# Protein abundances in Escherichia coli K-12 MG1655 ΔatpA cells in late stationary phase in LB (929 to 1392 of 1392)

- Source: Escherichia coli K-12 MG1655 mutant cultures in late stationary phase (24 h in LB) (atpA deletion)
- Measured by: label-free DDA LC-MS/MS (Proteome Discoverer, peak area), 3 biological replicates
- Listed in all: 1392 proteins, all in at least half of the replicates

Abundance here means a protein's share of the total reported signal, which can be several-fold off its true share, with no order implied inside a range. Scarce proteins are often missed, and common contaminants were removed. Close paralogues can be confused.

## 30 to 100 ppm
Gene name	Protein id
amyA	P26612
anmK	A1ABI5
apaH	A7ZHE2
argP	B7NHX5
aroD	A7ZMF8
artP	P0AAF6
baeR	P69228
bioD2	P0A6E9
bioH	A7ZSU1
chbB	P69795
cmoA	A1AC31
coaA	B1LNT0
coaD	B7LVJ5
cspA	P0A9X9
cspD	P0A968
cutA	P69488
cysM	P16703
damX	P11557
dapE	A1ADX7
dmsD	P69853
dtpB	P36837
engB	B5YZ00
epd	B7LPD5
epmA	P0A8N7
ereA	P07684
eutM	P0ABF4
evgA	P0ACZ4
fadM	P77712
fecA	P13036
fhuA	P06971
flgN	P43533
fliF	P25798
fnr	P0A9E5
folB	P0AC16
frmR	P0AAP3
ftsA	P0ABH0
ftsP	P26648
gatZ	A8A1W0
glgX	A1AGW4
gsk	P0AEW6
gss	P0AES0
gutQ	P17115
hdeD	P0AET5
hemB	P0ACB2
hemN	P32131
hflX	P25519
hisA	A1ACN6
hisC	A8A1P5
hisF	A7ZNJ7
hmp	P24232
hsdR	P08956
hycI	P0AEV9
idi	Q46822
ihfB	B7LN74
ispD	A1AEU1
ispE	A1AAD5
kbp	P0ADE6
kdsC	A0A140N5J7
kgtP	P0AEX3
ldcA	P59238
lhgD	P37339
lon	P0A9M0
lpxC	B7LWG2
malK	P68187
malY	P23256
menC	A7ZP80
menF	P38051
mfd	P30958
miaB	A1A8S9
mlaF	P63386
mmuM	Q47690
modE	P0A9G8
moeB	P12282
nagD	P0AF24
narH	P11349
nemA	P77258
nfo	A1AD18
nikR	B6I346
nlpI	B7NDE9
nrdD	P28903
nudF	Q93K97
nudK	A1ADX2
obg	Q1R6F4
ompC	P06996
panB	A1A7I0
panD	P0A790
parE	P20083
pcm	P0A7A5
pdhR	P0ACL9
pdxA	P19624
pdxJ	P0A794
pepT	A1AA21
phoU	P0A9K7
pnp	A1AG69
potF	P31133
pptA	A7ZLQ4
prc	P23865
proQ	P45577
psd	A8A7Q7
pspB	P0AFM9
purB	P0AB89
purU	P37051
queE	P64554
racR	P76062
rbsA	P04983
relB	P0C079
ribE	P61714
rnb	A1AAQ4
rne	P21513
rnk	P0AFW4
rodZ	A1AE54
rplS	P0A7K6
rpoD	P00579
rpsS	P0A7U3
rsgA	A7ZV32
rsmA	A1A7A0
rsmI	P67087
sbcB	P04995
secE	P0AG96
serB	P0AGB0
srkA	P0C0K3
sufS	A1ABL8
suhB	P0ADG4
surE	B7LWJ1
syd	B7MZ89
tamA	P0ADE4
tesA	P0ADA1
tesB	P0AGG2
thiB	P31550
thrB	B7LWR1
tolQ	P0ABU9
treB	P36672
trhP	P76403
trmA	A1AIE7
trmD	B7LUW6
trmL	P0AGJ7
tsaB	P76256
tsaC	P45748
tusA	B1LID3
uvrB	B7LJY3
wzzE	P0AG00
xseB	B6HZM5
yacG	B7LWG6
yagU	P0AAA1
yahJ	P77554
yaiA	P0AAN5
ybjQ	A1A9A5
ycaO	P75838
yccF	P0AB12
ycgJ	P76001
yciK	P31808
ydeI	P31130
ydgJ	P77376
yeaG	P0ACY3
yeaO	P76243
yeaY	P0AA91
yebE	P33218
yecM	P52007
yehZ	P33362
yeiG	P33018
yfcH	P77775
yfcL	P64540
yffB	P24178
yfgJ	P76575
yggL	P38521
yhbY	P0AGK4
yhfG	P0ADX5
yhhX	P46853
yicC	P23839
yidQ	P0ADM4
yidR	P31455
yjfP	P39298
ykgE	P77252
ykgG	P77433
ynjB	P76223
yoaF	P64493
yqjI	P64588
ytfB	P39310
ytfE	A1AJC0
znuA	P39172
zur	P0AC51
zwf	P0AC53

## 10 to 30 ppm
Gene	Protein id
accA	A1A7M9
accD	P0A9Q5
aes	A7ZIN6
agaV	P42904
alr	P0A6B4
alsB	P39265
amiD	P75820
argG	A1AG76
argI	A8A810
aroE	B5YT01
aroG	P0AB91
aroL	A1A860
arsC	P0AB96
artJ	P30860
asmA	P28249
asnA	A1AHS4
atpF	P0ABA0
betB	A7ZI51
btsR	P0AFT5
btuR	P0A9H5
carB	P00968
cca	B7NJR9
ccp	P37197
cdh	B6I4R1
coaE	P0A6I9
cohE	P75974
comR	P75952
cpxP	P0AE85
csdA	Q46925
csdE	P0AGF2
csrA	P69913
cueO	P36649
cutC	A1AC35
cysH	A7ZQK5
dapB	A1A780
degQ	P39099
dgkA	P0ABN1
dgoR	P31460
diaA	A1AG54
dmsA	P18775
dnaG	P0ABS5
dnaT	A1AJN5
dps	P0ABT2
dsbB	A1AAA8
dsbG	P58320
dxr	P45568
ebgR	P06846
EcHS_A2392	A8A2B6
era	A1AE96
etk	P38134
exuR	P0ACL2
fadD	P69451
fdnG	P24183
fdoG	P32176
fdoH	P0AAJ5
fepB	P0AEL6
fliH	P31068
fruA	P20966
fucU	P0AEN8
garK	P23524
gldA	P0A9S5
glgS	P26649
glmU	A1AHR2
glnA	P0A9C5
glpC	P0A996
greB	P30128
guaB	P0ADG7
gudD	P0AES2
gyrB	P0AES6
hda	B7LKE6
hemF	P36553
hemH	A1A8E1
hemY	P0ACB7
hisD	P06988
hisG	B5YU75
hisH	P58237
hsdM	P08957
hybD	P37182
iaaA	P37595
ilvD	Q8XAV1
ilvN	P0ADF8
ispG	A8A321
kch	P31069
lasT	P37005
lexA	B7LL15
lipB	B7L9H4
livJ	P0AD96
lysA	P00861
mazG	P0AEY3
mdoG	A7ZKF2
mdtE	P37636
metE	A7ZU36
metL	P00562
miaA	A1AJ77
mlc	P50456
mliC	P28224
mnmE	A1AHP0
mpaA	P0ACV6
mtfA	A7ZNE5
murI	A7ZUI7
nagK	A1AA13
nanC	P69856
nanR	A1AGC0
narI	P11350
ndh	P00393
nlpA	P04846
nuoA	P0AFC3
oxyR	P0ACQ4
panE	P0A9J4
pgsA	P0ABF8
pheA	P0A9J8
pheS	B1LE16
pheT	P07395
phoB	P0AFJ5
polA	P00582
potA	A1AA20
ppc	A1AID4
prkB	P0AEX5
prmB	P39199
pstS	P0AG82
ptrA	P05458
purL	P15254
purM	A7ZPU2
purN	P08179
purT	P33221
pxpB	P0AAV4
pxpC	P75745
pyrE	B1LK79
rbn	A7ZP87
recR	B7N925
rhlB	B1LLV3
rimL	P13857
rlmM	A1AEZ3
rluD	P33643
rnfH	B1LPC5
rpoB	B7LUL5
rpoC	A1AIG0
rpoN	P24255
rpoS	P13445
rstA	P52108
rsxG	P58345
sad	P76149
sfsA	A1A7J2
slmA	A1AHH2
sra	P68191
srmB	P21507
tcyP	P77529
thrA	P00561
truB	A7ZS63
tsaD	A1AFY6
tusB	A1AGN0
tyrR	P07604
ubiJ	P0ADP7
ugpQ	P10908
ung	Q8FF08
uspC	P46888
uxaA	P42604
wecC	P27829
xylB	P09099
yafC	P30864
yafV	A0A140NDS5
yaiI	B7MPE8
ybbA	P0A9T8
ybcH	P37325
ybcJ	P0AAS7
ybhK	P58585
ybiI	P41039
ybiV	P75792
ycaC	P21367
ycbJ	P0AB03
ycbX	P75863
ycfH	P0AFQ7
ycgB	P29013
yciC	A1AAI0
yciE	P21363
ycjG	P51981
yddE	P37757
yddH	P76121
yeiE	P0ACR4
yeiR	P33030
yfcF	P77544
yfcG	P77526
yfiL	P11289
ygaP	P55734
ygeA	A0A140N890
yghJ	E3PJ90
ygiM	P0ADT8
ygiS	Q46863
ygjH	P42589
yhcO	P64616
yhdE	P25536
yheU	A7ZSN0
yibF	P0ACA1
yigB	P0ADP0
yjbQ	P0AF48
yjdI	P0AF59
yjgM	P39337
yjiA	P24203
ynfG	P0AAJ1
yoaC	P64490
ypfH	P76561
yqjH	Q46871
ytjA	A7ZVR8
zntA	P37617

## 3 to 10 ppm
Symbol	Accession
ade	B5YX72
adhE	P0A9Q7
allR	A1A8H2
appA	P07102
araB	A1A7B0
aroF	P00888
bisC	P20099
carA	P0A6F1
cecR	P0ACU0
cnu	P64467
csqR	P32144
dapF	B7UNC6
der	B1LNG6
dinJ	A0A140ND86
dnaQ	P03007
dppD	P0AAG0
efeO	A1A9S2
entE	P10378
fadA	A1AI32
fdnH	P0AAJ3
flgK	P33235
fliM	P06974
fruK	P0AEW9
glmM	B7LHN9
gltD	P09832
gyrA	P0AES4
kdpE	P21866
lldD	A1AHE2
lpxB	A1A7M6
lsrK	P77432
mazF	P0AE70
mglA	P0AAG8
mntR	P0A9F1
mobB	P32125
nadK	A1AEE5
napA	A1AD59
nrfA	A1AIR1
nuoH	A1ADD0
otsB	P31678
pitA	P0AFJ7
pmrD	P37590
pqqU	P76115
prmC	P0ACC1
proB	B7LNF8
pstB	P0AAH0
purK	P09029
queD	P65870
rclA	P77212
relE	P0C077
rlmI	A1A9N6
rseA	P0AFX7
rsmB	A1AGI0
sdaC	P0AAD6
slt	P0AGC3
sufB	P77522
tgt	P0A847
topA	P06612
trpC	P00909
tyrA	P07023
udk	P0A8F4
uvrD	P03018
yaaA	A7ZH96
yaeR	P52096
ycjX	P76046
ycjY	P76049
ydbK	P52647
yehS	P33355
yejA	P33913
yfhG	P0AD44
yjhG	P39358
ynhG	P76193
yohF	P33368
ypdB	P0AE39

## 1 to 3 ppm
Gene	Accession
nfrA	P31600
rlmD	A1AEX2
waaO	P27128
ydcJ	P76097

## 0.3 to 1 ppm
Gene	Accession
yeaQ	P64485